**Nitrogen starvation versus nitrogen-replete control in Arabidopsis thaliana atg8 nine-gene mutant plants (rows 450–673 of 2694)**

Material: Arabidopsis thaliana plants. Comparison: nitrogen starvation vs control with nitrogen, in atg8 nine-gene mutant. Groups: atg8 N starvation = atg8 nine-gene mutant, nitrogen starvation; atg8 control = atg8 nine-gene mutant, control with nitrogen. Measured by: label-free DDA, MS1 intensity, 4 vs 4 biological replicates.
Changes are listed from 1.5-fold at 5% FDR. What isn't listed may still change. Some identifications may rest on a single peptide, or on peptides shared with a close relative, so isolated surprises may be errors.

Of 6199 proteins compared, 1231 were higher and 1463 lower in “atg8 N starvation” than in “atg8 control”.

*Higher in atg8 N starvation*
gene	protein_id	name	fold
At3g07090	AT3G07090	AT3G07090 protein	5.8×
At3g05500	Q9MA63	REF/SRPP-like protein At3g05500	5.7×
MMS19	Q0WVF8	MMS19 nucleotide excision repair protein homolog	5.7×
IPS2	Q38862	Inositol-3-phosphate synthase isozyme 2	5.6×
At4g34950	AT4G34950	MAJOR FACILITATOR SUPERFAMILY 1	5.6×
SAG101	Q4F883	Senescence-associated carboxylesterase 101	5.6×
PES1	Q9ZVN2	Phytyl ester synthase 1, chloroplastic	5.6×
ChlADR2	Q9SQR2	NADPH-dependent aldehyde reductase 2, chloroplastic	5.5×
At3g15980	Q8L828	Coatomer subunit beta'-3	5.5×
PAL2	P45724	Phenylalanine ammonia-lyase 2	5.5×
REM1.4	Q9FFA5	Remorin 1.4	5.5×
At4g34480	Q9M069	Glucan endo-1,3-beta-glucosidase 7	5.4×
PPA5	O82597	Soluble inorganic pyrophosphatase 5	5.4×
At5g55860	Q9LVQ4	WEB family protein At5g55860	5.4×
APL3	P55231	Glucose-1-phosphate adenylyltransferase large subunit 3, chloroplastic	5.4×
ABCB4	O80725	ABC transporter B family member 4	5.4×
GOS12	O22151	Golgi SNAP receptor complex member 1-2	5.3×
AAH	O49434	Allantoate deiminase	5.2×
At1g65570	AT1G65570	Pectin lyase-like superfamily protein	5.2×
DMR6	Q9FLV0	Protein DOWNY MILDEW RESISTANCE 6	5.2×
At3g04010	AT3G04010	glucan endo-1,3-beta-D-glucosidase	5.1×
CAMTA3	Q8GSA7	Calmodulin-binding transcription activator 3	5.1×
MSL9	Q84M97	Mechanosensitive ion channel protein 9	5.1×
EDR1	Q9FPR3	Serine/threonine-protein kinase EDR1	5.1×
UGT75C1	Q0WW21	UDP-glycosyltransferase 75C1	5.1×
AIH	Q8GWW7	Agmatine deiminase	5×
GSTU10	Q9CA57	Glutathione S-transferase U10	5×
NHL3	Q9FNH6	NDR1/HIN1-like protein 3	4.9×
At5g58800	Q9LUX9	Probable NAD(P)H dehydrogenase (quinone) FQR1-like 3	4.9×
ABCA2	Q84K47	ABC transporter A family member 2	4.9×
NADP-ME1	O82191	NADP-dependent malic enzyme 1	4.9×
PER42	Q9SB81	Peroxidase 42	4.9×
TTM1	Q9C9B9	Inorganic pyrophosphatase TTM1	4.9×
At5g19240	Q84VZ5	Uncharacterized GPI-anchored protein At5g19240	4.9×
ATR2	Q9SUM3	NADPH--cytochrome P450 reductase 2	4.8×
LTPG16	Q94AX3	Non-specific lipid transfer protein GPI-anchored 16	4.8×
FER1	Q39101	Ferritin-1, chloroplastic	4.8×
At1g72230	AT1G72230	(thale cress) hypothetical protein	4.8×
MYOB1	F4HXQ7	Myosin-binding protein 1	4.8×
ARD1	O48707	Acireductone dioxygenase 1	4.8×
At1g77530	AT1G77530	O-methyltransferase family protein	4.8×
CXE1	Q9LMA7	Probable carboxylesterase 1	4.7×
KIC	Q9ZPX9	Calcium-binding protein KIC	4.7×
UGT89A2	Q9LZD8	UDP-glycosyltransferase 89A2	4.7×
At1g60730	Q9ASZ9	Probable aldo-keto reductase 5	4.6×
GLCNAC1PUT2	O64765	UDP-N-acetylglucosamine diphosphorylase 2	4.6×
FER2	Q9SRL5	Ferritin-2, chloroplastic	4.6×
UGT76E9	Q9LS21	UDP-glycosyltransferase 76E9	4.6×
SUS3	Q9M111	Sucrose synthase 3	4.5×
UGT71C3	Q9LML7	UDP-glycosyltransferase 71C3	4.5×
At4g15390	AT4G15390	HSR201 like protein	4.5×
URE	Q9SR52	Urease	4.5×
At1g35190	AT1G35190	Fe2OG dioxygenase domain-containing protein	4.4×
SBT3.5	Q9MAP7	Subtilisin-like protease SBT3.5	4.4×
At1g64583	P0C7R3	Pentatricopeptide repeat-containing protein At1g64583, mitochondrial	4.4×
MVD2	F4JCU3	Diphosphomevalonate decarboxylase MVD2, peroxisomal	4.4×
NSP5	Q93XW5	Thiohydroximate-O-sulfate sulfur/sulfate-lyase (nitrile-forming) NSP5	4.3×
PDC1	O82647	Pyruvate decarboxylase 1	4.3×
UGT73C5	Q9ZQ94	UDP-glycosyltransferase 73C5	4.3×
SKS1	Q8VXX5	Monocopper oxidase-like protein SKS1	4.3×
NDB2	Q94BV7	External alternative NAD(P)H-ubiquinone oxidoreductase B2, mitochondrial	4.3×
WAT1	Q94AP3	Protein WALLS ARE THIN 1	4.3×
FLA16	Q8RWC5	Fasciclin-like arabinogalactan protein 16	4.3×
TOPP1	P30366	Serine/threonine-protein phosphatase PP1 isozyme 1	4.2×
ABCG11	Q8RXN0	ABC transporter G family member 11	4.2×
At2g15220	AT2G15220	Plant basic secretory protein (BSP) family protein	4.2×
At1g06640	Q9C5K7	1-aminocyclopropane-1-carboxylate oxidase homolog 2	4.1×
PER51	Q9SZE7	Peroxidase 51	4.1×
At5g34940	Q9FZP1	Heparanase-like protein 3	4.1×
FLS3	Q9FFQ5	Flavonol synthase 3	4.1×
HST	Q9FI78	Shikimate O-hydroxycinnamoyltransferase	4.1×
UGT86A1	Q9SJL0	UDP-glycosyltransferase 86A1	4×
UGT73B2	Q94C57	UDP-glucosyl transferase 73B2	4×
At4g23515	AT4G23515	Toll-Interleukin-Resistance (TIR) domain family protein	4×
RD29A	Q06738	Low-temperature-induced 78 kDa protein	4×
At3g47040	AT3G47040	Glycosyl hydrolase family protein	4×
SPP1	Q9C8J4	Probable sucrose-phosphatase 1	4×
4CL1	Q42524	4-coumarate--CoA ligase 1	4×
PCR2	Q9LQU4	Protein PLANT CADMIUM RESISTANCE 2	4×
At3g17365	AT3G17365	S-adenosyl-L-methionine-dependent methyltransferases superfamily protein	3.9×
CAND7	F4JY11	Protein CANDIDATE G-PROTEIN COUPLED RECEPTOR 7	3.9×
At4g19720	AT4G19720	Glycosyl hydrolase family protein with chitinase insertion domain	3.9×
PFK3	Q94AA4	ATP-dependent 6-phosphofructokinase 3	3.9×
UGT84A4	O23402	UDP-glycosyltransferase 84A4	3.9×
At4g39680	AT4G39680	SAP domain-containing protein	3.9×
APA3	Q9XEC4	Aspartic proteinase A3	3.9×
ISA3	Q9M0S5	Isoamylase 3, chloroplastic	3.8×
KTI1	Q39091	Kunitz trypsin inhibitor 1	3.8×
At1g43910	Q9LP11	AAA-ATPase At1g43910	3.8×
GSTU9	Q9FUT0	Glutathione S-transferase U9	3.8×
AAO1	Q7G193	Indole-3-acetaldehyde oxidase	3.8×
GGB	O80642	Geranylgeranyl transferase type-1 subunit beta	3.7×
CLAMT	O23234	Carlactonoate CLA methyltransferase	3.7×
AIG2LD	A8MRP2	AIG2-like protein D	3.7×
CASP	Q9LS42	Protein CASP	3.7×
ABCG35	Q7PC86	ABC transporter G family member 35	3.7×
BGLU23	Q9SR37	Beta-glucosidase 23	3.7×
At2g20940	AT2G20940	DUF1279 domain-containing protein	3.7×
At1g55265	AT1G55265	Uncharacterized protein	3.7×
At3g26460	AT3G26460	Major latex protein-like	3.7×
At1g06620	Q84MB3	1-aminocyclopropane-1-carboxylate oxidase homolog 1	3.7×
PXN	O04200	Peroxisomal nicotinamide adenine dinucleotide carrier	3.7×
AIR12	Q94BT2	Auxin-induced in root cultures protein 12	3.6×
PRN2	Q9ZW82	Pirin-like protein 2	3.6×

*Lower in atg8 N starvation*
gene	protein_id	description	fold
At4g28450	AT4G28450	DDB1- and CUL4-associated factor 13	9.3×
PCN	Q8RXU6	WD repeat-containing protein PCN	9.2×
PER21	Q42580	Peroxidase 21	9.1×
CDSP32	Q9SGS4	Thioredoxin-like protein CDSP32, chloroplastic	9.1×
VOZ2	Q9SLB9	Transcription factor VOZ2	9×
At5g44380	Q9FKV0	Berberine bridge enzyme-like 24	9×
At4g09040	AT4G09040	Uncharacterized protein AT4g09040	8.9×
AT2G04039.1	AT2G04039.1		8.9×
EXPA11	Q9LNU3	Expansin-A11	8.9×
WEL1	Q9SZB6	Protein WEAK CHLOROPLAST MOVEMENT UNDER BLUE LIGHT-like 1	8.8×
BRIX1-2	Q9C928	Ribosome biogenesis protein BRX1 homolog 2	8.7×
At1g78850	Q9ZVA4	EP1-like glycoprotein 3	8.7×
AHASS1	Q93YZ7	Acetolactate synthase small subunit 1, chloroplastic	8.7×
PTAC14	Q84JF5	Protein PLASTID TRANSCRIPTIONALLY ACTIVE 14	8.7×
RBCS-1A	P10795	Ribulose bisphosphate carboxylase small subunit 1A, chloroplastic	8.6×
CHLI2	Q5XF33	Magnesium-chelatase subunit ChlI-2, chloroplastic	8.6×
AL7	Q8LA16	PHD finger protein ALFIN-LIKE 7	8.5×
At2g39630	AT2G39630	Nucleotide-diphospho-sugar transferases superfamily protein	8.5×
At3g23620	Q9LUG5	Ribosome production factor 2 homolog	8.4×
THI1	Q38814	Thiamine thiazole synthase, chloroplastic	8.4×
AT3G52500.1	AT3G52500.1		8.3×
rbcL	O03042	Ribulose bisphosphate carboxylase large chain	8.2×
At2g31240	AT2G31240	Putative kinesin light chain	8.1×
TEB	O22940	Protein TEEBE	8.1×
At4g11175	O82499	Translation initiation factor IF-1, chloroplastic	8×
At1g21480	AT1G21480	Exostosin family protein	8×
At1g75560	AT1G75560	CCHC-type domain-containing protein	8×
GSTU1	Q9ZW30	Glutathione S-transferase U1	8×
RNR1	Q6NQJ6	Ribonuclease II, chloroplastic/mitochondrial	8×
PME25	Q94CB1	Probable pectinesterase/pectinesterase inhibitor 25	7.9×
PORC	O48741	Protochlorophyllide reductase C, chloroplastic	7.9×
RH26	Q9FNM7	DEAD-box ATP-dependent RNA helicase 26	7.9×
At5g05030	AT5G05030	Neprosin PEP catalytic domain-containing protein	7.9×
RBCS-3B	P10798	Ribulose bisphosphate carboxylase small subunit 3B, chloroplastic	7.7×
BXL1	Q9FGY1	Beta-D-xylosidase 1	7.7×
At1g33590	AT1G33590	Leucine-rich repeat (LRR) family protein	7.6×
At1g12800	AT1G12800	S1 domain-containing RBP	7.6×
At4g24340	AT4G24340	At4g24340	7.6×
CKL6	Q8LPJ1	Casein kinase 1-like protein 6	7.6×
At5g44450	Q5PP70	Alpha N-terminal protein methyltransferase 1	7.5×
CAR11	Q9FIK8	Protein C2-DOMAIN ABA-RELATED 11	7.4×
CHLD	Q9SJE1	Magnesium-chelatase subunit ChlD, chloroplastic	7.4×
VPS33	Q94KJ7	Vacuolar protein-sorting-associated protein 33 homolog	7.3×
At3g28270	Q9LHD9	UPF0496 protein At3g28270	7.3×
At1g78010	AT1G78010	TrmE-type G domain-containing protein	7.3×
KCS5	Q9C6L5	3-ketoacyl-CoA synthase 5	7.3×
At1g30760	Q93ZA3	Monolignol oxidoreductase AtBBE-like 13	7.3×
At1g73170	AT1G73170	P-loop containing nucleoside triphosphate hydrolases superfamily protein	7.3×
G6PD3	Q8L743	Glucose-6-phosphate 1-dehydrogenase 3, chloroplastic	7.3×
HCF101	Q6STH5	Fe-S cluster assembly factor HCF101, chloroplastic	7.2×
PSA3	Q9M3C6	Photosystem I assembly factor PSA3, chloroplastic	7.2×
AT5G64420.1	AT5G64420.1		7.2×
At5g07030	AT5G07030	Peptidase A1 domain-containing protein	7.2×
LIL3.1	Q9SYX1	Light-harvesting complex-like protein 3 isotype 1, chloroplastic	7.2×
At3g20820	AT3G20820	Leucine-rich repeat-containing N-terminal plant-type domain-containing protein	7.2×
IF3-2	O82234	Translation initiation factor IF3-2, chloroplastic	7.1×
At3g03920	Q8VZT0	Putative H/ACA ribonucleoprotein complex subunit 1-like protein 1	7.1×
At1g80640	Q0V7T5	Probable receptor-like protein kinase At1g80640	7×
P67	Q8GWE0	Pentatricopeptide repeat-containing protein At4g16390, chloroplastic	6.9×
PDE338	Q9M9H4	Protein PIGMENT DEFECTIVE 338, chloroplastic	6.9×
LTD	Q8VY88	Protein LHCP TRANSLOCATION DEFECT	6.9×
FDC2	Q9C7Y4	Ferredoxin C 2, chloroplastic	6.9×
ATPD	Q9SSS9	ATP synthase subunit delta, chloroplastic	6.8×
ANN3	Q9SE45	Annexin D3	6.8×
RLP54	F4KHA2	Receptor-like protein 54	6.7×
EIF4B3	Q9SZP8	Eukaryotic translation initiation factor 4B3	6.7×
CYP97A3	Q93VK5	Protein LUTEIN DEFICIENT 5, chloroplastic	6.7×
At5g38640	AT5G38640	Translation initiation factor eIF2B subunit delta	6.7×
At3g20230	AT3G20230	Ribosomal L18p/L5e family protein	6.7×
ERDJ3B	Q9LZK5	DnaJ protein ERDJ3B	6.6×
At2g14880	AT2G14880	DM2 domain-containing protein	6.5×
PETs	Q9SZD6	Polyprotein of EF-Ts, chloroplastic	6.4×
At4g36390	Q8H0V1	CDK5RAP1-like protein	6.4×
MORF9	Q9LPZ1	Multiple organellar RNA editing factor 9, chloroplastic	6.3×
At1g56110	AT1G56110	homolog of nucleolar protein NOP56	6.2×
PER57	Q43729	Peroxidase 57	6.2×
At1g73110	AT1G73110	Ribulose bisphosphate carboxylase/oxygenase activase, chloroplastic	6.2×
At4g29590	AT4G29590	S-adenosyl-L-methionine-dependent methyltransferases superfamily protein	6.2×
PME3	O49006	Pectinesterase/pectinesterase inhibitor 3	6.2×
At1g78830	Q9ZVA2	EP1-like glycoprotein 2	6.2×
GRXC5	Q8GWS0	Glutaredoxin-C5, chloroplastic	6.1×
MSRB1	Q9C8M2	Peptide methionine sulfoxide reductase B1, chloroplastic	6.1×
GYRA	Q9CAF6	DNA gyrase subunit A, chloroplastic/mitochondrial	6.1×
rps11	P56802	Small ribosomal subunit protein uS11c	6.1×
AT3G11450.1	AT3G11450.1	ZUOTIN-RELATED FACTOR 1a, gonidialess A/Zuotin related factor A1	6.1×
CP12-2	Q9LZP9	Calvin cycle protein CP12-2, chloroplastic	6×
TRB1	Q8VWK4	Telomere repeat-binding factor 1	6×
YCF54	Q9LVM3	Protein YCF54, chloroplastic	5.9×
SPHK2	F2Y4A3	Sphingosine kinase 2	5.9×
RRP5	F4J8K6	rRNA biogenesis protein RRP5	5.9×
TFIIB2	Q9SS44	Transcription initiation factor IIB-2	5.8×
PCK2	B5X574	Phosphoenolpyruvate carboxykinase (ATP) 2	5.8×
ETFQO	O22854	Electron transfer flavoprotein-ubiquinone oxidoreductase, mitochondrial	5.8×
GGPPS1	P34802	Heterodimeric geranylgeranyl pyrophosphate synthase large subunit 1, chloroplastic	5.8×
DRMH1	P93017	Dormancy-associated protein homolog 1	5.8×
RH50	Q8GUG7	DEAD-box ATP-dependent RNA helicase 50	5.7×
CHLM	Q9SW18	Magnesium protoporphyrin IX methyltransferase, chloroplastic	5.7×
OVA3	Q9FEA2	Glutamate--tRNA ligase, chloroplastic/mitochondrial	5.7×
At5g65840	AT5G65840	Thioredoxin superfamily protein	5.7×
SDRA	Q9S9W2	Short-chain dehydrogenase/reductase SDRA	5.7×
CSP41B	Q9SA52	Chloroplast stem-loop binding protein of 41 kDa b, chloroplastic	5.7×
BGAL5	Q9MAJ7	Beta-galactosidase 5	5.7×
APUM24	Q9LRZ3	Pumilio homolog 24	5.6×
CHLP	Q9CA67	Geranylgeranyl diphosphate reductase, chloroplastic	5.6×

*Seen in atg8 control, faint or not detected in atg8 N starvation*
gene_name	protein_id	protein_name	replicates_detected
At5g53860	AT5G53860	ANGULATA 7, EMBRYO DEFECTIVE 2737, EMBRYO DEFECTIVE 64	4/4
SMC3	Q56YN8	Structural maintenance of chromosomes protein 3	4/4
UBP23	Q9FPS4	Ubiquitin carboxyl-terminal hydrolase 23	4/4
At2g15270	AT2G15270	PRKR-interacting protein 1	4/4
MRS2-11	Q058N4	Magnesium transporter MRS2-11, chloroplastic	4/4
SPT16	O82491	FACT complex subunit SPT16	4/4
At3g61210	AT3G61210	(thale cress) hypothetical protein	4/4
At2g42510	AT2G42510	Survival motor neuron interacting protein	4/4
FPG1	O80358	Formamidopyrimidine-DNA glycosylase	4/4
At3g59780	AT3G59780	Rhodanese/Cell cycle control phosphatase superfamily protein	4/4
At5g10910	AT5G10910	Chloroplast MraW-Like	4/4
TOZ	Q9LFE2	Protein TORMOZ EMBRYO DEFECTIVE	4/4
NOC3	F4IDJ0	Nucleolar complex-associated protein 3	4/4
At2g23940	AT2G23940	Transmembrane protein	4/4
At3g01660	AT3G01660	At3g01660	4/4
At5g64160	AT5G64160	(thale cress) hypothetical protein	4/4